# ARPC4-TTLL3, Actin-related protein 2/3 complex subunit 4, Homo sapiens [F8WCF6]

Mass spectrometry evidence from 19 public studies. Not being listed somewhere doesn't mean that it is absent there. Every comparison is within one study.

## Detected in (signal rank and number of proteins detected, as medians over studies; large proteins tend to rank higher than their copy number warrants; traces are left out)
- IMR-90 cells [no. 350 of 8100 (1 study)]
- bone marrow mesenchymal stem cells [no. 500 of 7100 (1 study)]
- osteoblasts [no. 520 of 7100 (1 study)]
- SCC61 cells [no. 600 of 3300 (1 study)]
- 786-O cells [no. 440 of 1600 (1 study)]
- coronary artery smooth muscle cells [no. 660 of 3600 (2 studies, 600 to 710)]
- giant cell tumor of bone cells [no. 940 of 7000 (1 study)]
- pancreatic islets [no. 800 of 4700 (1 study)]
- Caki-1 cells [no. 630 of 2200 (1 study)]
- osteosarcoma cells [no. 1100 of 7100 (1 study)]
- SQ20B cells [no. 800 of 3200 (1 study)]
- JSQ-3 cells [no. 910 of 3300 (1 study)]
- NALM-6 cells [no. 1500 of 8100 (1 study)]
- liver microtissues [no. 620 of 1300 (1 study)]
- A549-ACE2 cells (Homo sapiens with Severe acute respiratory syndrome coronavirus 2) [no. 1400 of 6300 (1 study)]
- A549-ACE2 cells [no. 1400 of 6300 (1 study)]
- BPH1 cells [no. 860 of 1600 (1 study)]
- uterine fluid [no. 1100 of 2400 (1 study)]
- T2 cells [no. 1800 of 4700 (1 study)]
- K029A cells [no. 2100 of 6600 (1 study)]
- LNCaP-abl cells [no. 1100 of 1900 (1 study)]
- cervical squamous cell carcinoma cells [no. 2700 of 6300 (1 study)]

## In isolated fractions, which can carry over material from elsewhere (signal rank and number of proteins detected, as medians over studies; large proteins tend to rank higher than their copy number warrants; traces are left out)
- RPE-1 cells, cell-derived extracellular matrix [no. 180 of 1200 (1 study)]

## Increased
- day 59 duct-like organoids vs day 13 pancreatic progenitors, in pancreatic cells differentiated in vitro from human embryonic stem cell line HUES8: 1.3-fold (n=3)

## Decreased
- RSL3 vs vehicle (DMSO), in human HT-1080 fibrosarcoma cells: 1.3-fold (n=3)
- chronic BRAF-inhibitor resistant vs parental, both DMSO-treated, in human K029A melanoma cells: 1.4-fold (n=3)

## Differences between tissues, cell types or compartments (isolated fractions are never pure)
- small extracellular vesicles vs cell lysate, in human SW480 colorectal cancer cells: 7.8-fold higher (n=3)
- large extracellular vesicles vs cell lysate, in human SW480 colorectal cancer cells: 6.4-fold higher (n=3)
- small membrane-bound remnants vs cell lysate, in human SW480 colorectal cancer cells: 2.6-fold higher (n=3)
- small extracellular vesicles vs cell lysate, in human SW620 colorectal cancer cells: 9.2-fold higher (n=3)
- large extracellular vesicles vs cell lysate, in human SW620 colorectal cancer cells: 9.1-fold higher (n=3)
- small membrane-bound remnants vs cell lysate, in human SW620 colorectal cancer cells: 3.4-fold higher (n=3)